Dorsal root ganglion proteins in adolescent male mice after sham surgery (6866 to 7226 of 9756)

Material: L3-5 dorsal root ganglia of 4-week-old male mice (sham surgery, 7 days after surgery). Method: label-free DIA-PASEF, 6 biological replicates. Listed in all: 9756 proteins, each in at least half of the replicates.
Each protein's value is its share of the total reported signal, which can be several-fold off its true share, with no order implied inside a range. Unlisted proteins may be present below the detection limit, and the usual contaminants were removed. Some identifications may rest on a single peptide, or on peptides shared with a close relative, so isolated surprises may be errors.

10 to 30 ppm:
Aar2 (Protein AAR2 homolog); Aatf (Protein AATF); Abcg4 (ATP-binding cassette subfamily G member 4); Actmap (Actin maturation protease); Adgrg6 (Adhesion G-protein coupled receptor G6); Adgrl2 (Adhesion G protein-coupled receptor L2); Agpat2 (1-acyl-sn-glycerol-3-phosphate acyltransferase beta); Ajuba (LIM domain-containing protein ajuba); Aldh1a3 (Retinaldehyde dehydrogenase 3); Anapc10 (Anaphase-promoting complex subunit 10); Angel2 (Protein angel homolog 2); Ap4s1 (AP-4 complex subunit sigma-1); Appbp2 (Amyloid protein-binding protein 2); Arhgap36 (Rho GTPase-activating protein 36); Arl6ip6 (ADP-ribosylation factor-like protein 6-interacting protein 6).
Armcx1 (Armadillo repeat-containing X-linked protein 1); Armh4 (Armadillo-like helical domain-containing protein 4); Asnsd1 (Asparagine synthetase domain-containing protein 1); Asphd2 (Aspartate beta-hydroxylase domain-containing protein 2); Atg12 (Ubiquitin-like protein ATG12); Atp11b (Phospholipid-transporting ATPase IF); Atr (Serine/threonine-protein kinase ATR); Atxn1 (Ataxin-1); Avl9 (Late secretory pathway protein AVL9 homolog); Azi2 (5-azacytidine-induced protein 2); B4galnt4 (N-acetyl-beta-glucosaminyl-glycoprotein 4-beta-N-acetylgalactosaminyltransferase 1); Bace1 (Beta-secretase 1); Bok (Bcl-2-related ovarian killer protein); Brat1 (Integrator complex assembly factor BRAT1); Brd7 (Bromodomain-containing protein 7).
Btbd1 (BTB/POZ domain-containing protein 1); Btbd8 (BTB/POZ domain-containing protein 8); Btrc/Fbxw11 (F-box/WD repeat-containing protein 1A); Bud13 (BUD13 homolog); C1ra (Complement C1r-A subcomponent); C2cd6 (Cation channel sperm-associated targeting subunit tau); Capn6 (Calpain-6); Caps2 (Calcyphosin-2); Carnmt1 (Carnosine N-methyltransferase); Casc3 (Protein CASC3); Ccdc167 (Coiled-coil domain-containing protein 167); Ccndbp1 (Cyclin-D1-binding protein 1); Ccnt1 (Cyclin-T1); Cd36 (Platelet glycoprotein 4); Cd93 (Complement component C1q receptor).
Cdc42ep2 (Cdc42 effector protein 2); Cdkal1 (Threonylcarbamoyladenosine tRNA methylthiotransferase); Cdnf (Cerebral dopamine neurotrophic factor); Cdo1 (Cysteine dioxygenase type 1); Celf3/Celf6 (CUGBP Elav-like family member 3); Chchd7 (Coiled-coil-helix-coiled-coil-helix domain-containing protein 7); Chd1 (Chromodomain-helicase-DNA-binding protein 1); Chd6 (Chromodomain-helicase-DNA-binding protein 6); Chd7/Chd8/Chd9 (Chromodomain-helicase-DNA-binding protein 7); Chd8 (Chromodomain-helicase-DNA-binding protein 8); Chn2 (Beta-chimaerin); Ciao2a (Cytosolic iron-sulfur assembly component 2A); Cic (Protein capicua homolog); Clk3 (Dual specificity protein kinase CLK3); Clock (Circadian locomoter output cycles protein kaput).
Cmklr1 (Chemerin-like receptor 1); Cnnm1/Cnnm2 (Metal transporter CNNM1); Cntln (Centlein); Coil (Coilin); Comp (Cartilage oligomeric matrix protein); Cpb2 (Carboxypeptidase B2); Cpne5/Cpne8/Cpne9 (Copine-5); Cptp (Ceramide-1-phosphate transfer protein); Cradd (Death domain-containing protein CRADD); Crybg3 (Beta/gamma crystallin domain-containing protein 3); Crygs (Gamma-crystallin S); Csdc2 (Cold shock domain-containing protein C2); Cthrc1 (Collagen triple helix repeat-containing protein 1); Ctu1 (Cytoplasmic tRNA 2-thiolation protein 1); Cwf19l2 (CWF19-like protein 2).
Cxxc1 (CXXC-type zinc finger protein 1); Cyb5r2 (NADH-cytochrome b5 reductase 2); Cyp7b1 (Cytochrome P450 7B1); Dcp2 (m7GpppN-mRNA hydrolase); Dcx (Neuronal migration protein doublecortin); Ddx28 (Probable ATP-dependent RNA helicase DDX28); Ddx41 (Probable ATP-dependent RNA helicase DDX41); Ddx47 (Probable ATP-dependent RNA helicase DDX47); Dennd5a (DENN domain-containing protein 5A); Dnaaf10 (Dynein axonemal assembly factor 10); Dnajb8 (DnaJ homolog subfamily B member 8); Dnal1 (Dynein axonemal light chain 1); Dolk (Dolichol kinase); Dpy19l3 (Protein C-mannosyl-transferase DPY19L3); Dtnb (Dystrobrevin beta).
Dusp28 (Dual specificity phosphatase 28); Egflam (Pikachurin); Eif2ak3 (Eukaryotic translation initiation factor 2-alpha kinase 3); Elovl6 (Very long chain fatty acid elongase 6); Enpp2 (Autotaxin); Entpd4 (Ectonucleoside triphosphate diphosphohydrolase 4); Erbb2 (Receptor tyrosine-protein kinase erbB-2); Erc2 (ERC protein 2); Esf1 (ESF1 homolog); Ext2 (Exostosin-2); Fam107b (Protein FAM107B); Fam168a (Protein FAM168A); Fam174a (Membrane protein FAM174A); Fam32a (Protein FAM32A); Fbp1 (Fructose-1,6-bisphosphatase 1).
Fbxo21 (F-box only protein 21); Fbxo30 (F-box only protein 30); Fbxo4 (F-box only protein 4); Fbxw11 (F-box/WD repeat-containing protein 11); Fcer1g (High affinity immunoglobulin epsilon receptor subunit gamma); Fcgr2 (Low affinity immunoglobulin gamma Fc region receptor II); Fgd4 (FYVE, RhoGEF and PH domain-containing protein 4); Fmn2 (Formin-2); Foxo3 (Forkhead box protein O3); Fra10ac1 (Protein FRA10AC1 homolog); Galt (Galactose-1-phosphate uridylyltransferase); Gnptg (N-acetylglucosamine-1-phosphotransferase subunit gamma); Gon7 (EKC/KEOPS complex subunit GON7); Gpc3 (Glypican-3); Gpn1 (GPN-loop GTPase 1).
Gpn3 (GPN-loop GTPase 3); Gps2 (G protein pathway suppressor 2); Grid2ip (Delphilin); Gstm4 (Glutathione S-transferase Mu 4); Gtf2a1 (Transcription initiation factor IIA subunit 1); Gtpbp2 (GTP-binding protein 2); Gtpbp8 (GTP-binding protein 8); H1-6 (Histone H1t); H2-DMa (Class II histocompatibility antigen, M alpha chain); H3c1/H3c2 (Histone H3.1); Haus4 (HAUS augmin-like complex subunit 4); Helb (DNA helicase B); Helz (Probable helicase with zinc finger domain); Helz2 (3'-5' exoribonuclease HELZ2); Htr3a (5-hydroxytryptamine receptor 3A).
Hycc2 (Hyccin 2); Ibtk (Inhibitor of Bruton tyrosine kinase); Ifi205a (Interferon-activable protein 205-A); Ifih1 (Interferon-induced helicase C domain-containing protein 1); Ifit2 (Interferon-induced protein with tetratricopeptide repeats 2); Ift81 (Intraflagellar transport protein 81 homolog); Igsf11 (Immunoglobulin superfamily member 11); Ino80 (Chromatin-remodeling ATPase INO80); Irf2bp1 (Interferon regulatory factor 2-binding protein 1); Itpkc (Inositol-trisphosphate 3-kinase C); Kcnj13 (Inward rectifier potassium channel 13); Kctd7 (BTB/POZ domain-containing protein KCTD7); Khdrbs2 (KH domain-containing, RNA-binding, signal transduction-associated protein 2); Kif15 (Kinesin-like protein KIF15); Kif28p.
Klf13 (Krueppel-like factor 13); Krit1 (Krev interaction trapped protein 1); Laptm4a (Lysosomal-associated transmembrane protein 4A); Larp6 (La-related protein 6); Lbp (Lipopolysaccharide-binding protein); Ldb3 (LIM domain-binding protein 3); Lgi4 (Leucine-rich repeat LGI family member 4); Limd2 (LIM domain-containing protein 2); Loxl1 (Lysyl oxidase homolog 1); Lpcat2 (Lysophosphatidylcholine acyltransferase 2); Lrig2 (Leucine-rich repeats and immunoglobulin-like domains protein 2); Lrrc20 (Leucine-rich repeat-containing protein 20); Lrrc41 (Leucine-rich repeat-containing protein 41); LRWD1 (Leucine-rich repeat and WD repeat-containing protein 1); Lsm3 (U6 snRNA-associated Sm-like protein LSm3).
Lynx1 (Ly-6/neurotoxin-like protein 1); Maf (Transcription factor Maf); Map3k11 (Mitogen-activated protein kinase kinase kinase 11); Map4k3 (Mitogen-activated protein kinase kinase kinase kinase 3); Mapkapk5 (MAP kinase-activated protein kinase 5); Mast3 (Microtubule-associated serine/threonine-protein kinase 3); Mast4 (Microtubule-associated serine/threonine-protein kinase 4); Matk (Megakaryocyte-associated tyrosine-protein kinase); Mb21d2 (Nucleotidyltransferase MB21D2); Mbd1 (Methyl-CpG-binding domain protein 1); Mblac1 (Metallo-beta-lactamase domain-containing protein 1); Mcm6 (DNA replication licensing factor MCM6); Mcmbp (Mini-chromosome maintenance complex-binding protein); Mctp1 (Multiple C2 and transmembrane domain-containing protein 1); Med12 (Mediator of RNA polymerase II transcription subunit 12).
Med16 (Mediator of RNA polymerase II transcription subunit 16); Med17 (Mediator of RNA polymerase II transcription subunit 17); Med22 (Mediator of RNA polymerase II transcription subunit 22); Med23 (Mediator of RNA polymerase II transcription subunit 23); Med26 (Mediator of RNA polymerase II transcription subunit 26); Med4 (Mediator of RNA polymerase II transcription subunit 4); Mfsd11 (UNC93-like protein MFSD11); Mfsd8 (Major facilitator superfamily domain-containing protein 8); Mgat1 (Alpha-1,3-mannosyl-glycoprotein 2-beta-N-acetylglucosaminyltransferase); Mnat1 (CDK-activating kinase assembly factor MAT1); Mocs1 (Molybdenum cofactor biosynthesis protein 1); Morf4l1 (Mortality factor 4-like protein 1); Mpzl2 (Myelin protein zero-like protein 2); Mrm1 (rRNA methyltransferase 1, mitochondrial); Myd88 (Myeloid differentiation primary response protein MyD88).
Myl6b (Myosin light chain 6B); Myo1f (Unconventional myosin-If); N6amt1; Naa16 (N-alpha-acetyltransferase 16, NatA auxiliary subunit); Nacc2 (Nucleus accumbens-associated protein 2); Nagpa (N-acetylglucosamine-1-phosphodiester alpha-N-acetylglucosaminidase); Napsa (Napsin-A); Nat9 (Alpha/beta-tubulin-N-acetyltransferase 9); Necab2 (N-terminal EF-hand calcium-binding protein 2); Nectin1 (Nectin-1); Nek3 (Serine/threonine-protein kinase Nek3); Neurl4 (Neuralized-like protein 4); Nfkbib (NF-kappa-B inhibitor beta); Nipal3 (NIPA-like protein 3); Nkain2 (Sodium/potassium-transporting ATPase subunit beta-1-interacting protein 2).
Nmnat1 (Nicotinamide/nicotinic acid mononucleotide adenylyltransferase 1); Noc3l (Nucleolar complex protein 3 homolog); Nod1 (Nucleotide-binding oligomerization domain-containing protein 1); Nol7 (U3 small nucleolar RNA-associated protein NOL7); Nopchap1 (NOP protein chaperone 1); Nr2c1 (Nuclear receptor subfamily 2 group C member 1); Nrbf2 (Nuclear receptor-binding factor 2); Nsmaf (Protein FAN); Nwd2 (NACHT and WD repeat domain-containing protein 2); Otulin (Ubiquitin thioesterase otulin); Pafah2 (Platelet-activating factor acetylhydrolase 2, cytoplasmic); Pard6a/Pard6b/Pard6g (Partitioning defective 6 homolog alpha); Parm1 (Prostate androgen-regulated mucin-like protein 1 homolog); Pars2 (Probable proline--tRNA ligase, mitochondrial); Paxx (Protein PAXX).
Pcdhga4 (Protocadherin gamma-A4); Pdcd2l (Programmed cell death protein 2-like); Phactr4 (Phosphatase and actin regulator 4); Pi16 (Peptidase inhibitor 16); Pigo (GPI ethanolamine phosphate transferase 3, catalytic subunit); Pik3ap1 (Phosphoinositide 3-kinase adapter protein 1); Pkig (cAMP-dependent protein kinase inhibitor gamma); Pla2g4a (Cytosolic phospholipase A2); Plek (Pleckstrin); Plekhf2 (Pleckstrin homology domain-containing family F member 2); Polr3d (DNA-directed RNA polymerase III subunit RPC4); Ppan (Suppressor of SWI4 1 homolog); Ppp2r2c (Serine/threonine-protein phosphatase 2A 55 kDa regulatory subunit B gamma isoform); Ppp4r4 (Serine/threonine-protein phosphatase 4 regulatory subunit 4); Prpf40b (Pre-mRNA-processing factor 40 homolog B).
Prr15 (Proline-rich protein 15); Prtn3 (Myeloblastin); Ptcd1 (Pentatricopeptide repeat-containing protein 1, mitochondrial); Ptk2b (Protein-tyrosine kinase 2-beta); Ptprn (Receptor-type tyrosine-protein phosphatase-like N); Ptrhd1 (Putative peptidyl-tRNA hydrolase PTRHD1); Pus7l (Pseudouridylate synthase PUS7L); Pusl1 (tRNA pseudouridine synthase-like 1); Pwp1 (Periodic tryptophan protein 1 homolog); Pwp2 (Periodic tryptophan protein 2 homolog); Qtrt1 (Queuine tRNA-ribosyltransferase catalytic subunit 1); Qtrt2 (Queuine tRNA-ribosyltransferase accessory subunit 2); R3hcc1 (R3H and coiled-coil domain-containing protein 1); Rab29 (Ras-related protein Rab-7L1); Rab3ip (Rab-3A-interacting protein).
Rasl10b (Ras-like protein family member 10B); Rbfox2 (RNA binding protein fox-1 homolog 2); Rcan2 (Calcipressin-2); Rcbtb1 (RCC1 and BTB domain-containing protein 1); Rdh12 (Retinol dehydrogenase 12); Rex1bd (Required for excision 1-B domain-containing protein); Rfc5 (Replication factor C subunit 5); Rhoj (Rho-related GTP-binding protein RhoJ); Ric8b (Chaperone Ric-8B); Riox1 (Ribosomal oxygenase 1); Rnaset2a/Rnaset2b (Ribonuclease T2-A); Rnf11 (RING finger protein 11); Rnf121 (E3 ubiquitin ligase Rnf121); Rpl7l1 (Large ribosomal subunit protein uL30-like 1); Rpp38 (Ribonuclease P protein subunit p38).
Rps6kc1 (Ribosomal protein S6 kinase delta-1); Rrm2/Rrm2b (Ribonucleoside-diphosphate reductase subunit M2); Rrp8 (Ribosomal RNA-processing protein 8); Rrp9 (U3 small nucleolar RNA-interacting protein 2); Rsrc2 (Arginine/serine-rich coiled-coil protein 2); Ryr3 (Ryanodine receptor 3); Samd4a (Protein Smaug homolog 1); Satb1 (DNA-binding protein SATB1); Scaf8 (SR-related and CTD-associated factor 8); Scap (Sterol regulatory element-binding protein cleavage-activating protein); Scarb1 (Scavenger receptor class B member 1); Sdk1 (Protein sidekick-1); Sema5a (Semaphorin-5A); Sephs2 (Selenide, water dikinase 2); Serf2 (Small EDRK-rich factor 2).
Serpina3a/Serpina3m/Serpina3n (Serine protease inhibitor A3A); Sfxn2 (Sideroflexin-2); Slc17a5 (Sialin); Slc25a40 (Mitochondrial glutathione transporter SLC25A40); Slc30a5 (Proton-coupled zinc antiporter SLC30A5); Slc31a1 (High affinity copper uptake protein 1); Slc43a1 (Large neutral amino acids transporter small subunit 3); Slc6a6 (Sodium- and chloride-dependent taurine transporter); Smc4 (Structural maintenance of chromosomes protein 4); Smn1 (Survival motor neuron protein); Smyd3 (Histone-lysine N-methyltransferase SMYD3); Sned1 (Sushi, nidogen and EGF-like domain-containing protein 1); Snip1 (Smad nuclear-interacting protein 1); Snrk (SNF-related serine/threonine-protein kinase); Snx29 (Sorting nexin-29).
Sostdc1 (Sclerostin domain-containing protein 1); Spp1 (Osteopontin); Ssh2 (Protein phosphatase Slingshot homolog 2); Stac2 (SH3 and cysteine-rich domain-containing protein 2); Stard7 (StAR-related lipid transfer protein 7, mitochondrial); Stk11ip (Serine/threonine-protein kinase 11-interacting protein); Sv2a (Synaptic vesicle glycoprotein 2A); Syt10/Syt3/Syt6 (Synaptotagmin-10); Syt5 (Synaptotagmin-5); Tada1 (Transcriptional adapter 1); Tbc1d20 (TBC1 domain family member 20); Tbp (TATA-box-binding protein); Tefm (Transcription elongation factor, mitochondrial); Tenm2 (Teneurin-2); Tenm3 (Teneurin-3).
Tent4b (Terminal nucleotidyltransferase 4B); Tgfbr1 (TGF-beta receptor type-1); Th (Tyrosine 3-monooxygenase); Thbs2 (Thrombospondin-2); Thbs3/Thbs4 (Thrombospondin-3); Tm7sf3 (Transmembrane 7 superfamily member 3); Tmem147 (BOS complex subunit TMEM147); Tmem234 (Transmembrane protein 234); Togaram1 (TOG array regulator of axonemal microtubules protein 1); Tor3a (Torsin-3A); Tox4 (TOX high mobility group box family member 4); Trim21 (E3 ubiquitin-protein ligase TRIM21); Trim44 (Tripartite motif-containing protein 44); Trir (Telomerase RNA component interacting RNase); Trpa1 (Transient receptor potential cation channel subfamily A member 1).
Tsen15 (tRNA-splicing endonuclease subunit Sen15); Tsen34 (tRNA-splicing endonuclease subunit Sen34); Tspan13 (Tetraspanin-13); Tstd3 (Thiosulfate sulfurtransferase/rhodanese-like domain-containing protein 3); Ttll5 (Tubulin polyglutamylase TTLL5); Tubal3 (Tubulin alpha chain-like 3); Tvp23b (Golgi apparatus membrane protein TVP23 homolog B); Txndc16 (Thioredoxin domain-containing protein 16); Tyw5 (tRNA wybutosine-synthesizing protein 5); Ubap1 (Ubiquitin-associated protein 1); Ube2d3 (Ubiquitin-conjugating enzyme E2 D3); Unc119 (Protein unc-119 homolog A); Unk (RING finger protein unkempt homolog); Ust (Uronyl 2-sulfotransferase); Utp11 (Probable U3 small nucleolar RNA-associated protein 11).
Vhl (von Hippel-Lindau disease tumor suppressor); Vps13b (Intermembrane lipid transfer protein VPS13B); Vps37b (Vacuolar protein sorting-associated protein 37B); Wac (WW domain-containing adapter protein with coiled-coil); Wdr3 (WD repeat-containing protein 3); Wdr46 (WD repeat-containing protein 46); Wdsub1 (WD repeat, SAM and U-box domain-containing protein 1); Xrcc4 (DNA repair protein XRCC4); Zc3h13 (Zinc finger CCCH domain-containing protein 13); Zmym2 (Zinc finger MYM-type protein 2); Zmynd11 (Zinc finger MYND domain-containing protein 11); Znf148 (Zinc finger protein 148); Znf24 (Zinc finger protein 24); Znf346 (Zinc finger protein 346); Znrf2 (E3 ubiquitin-protein ligase ZNRF2).
Zswim6 (Zinc finger SWIM domain-containing protein 6).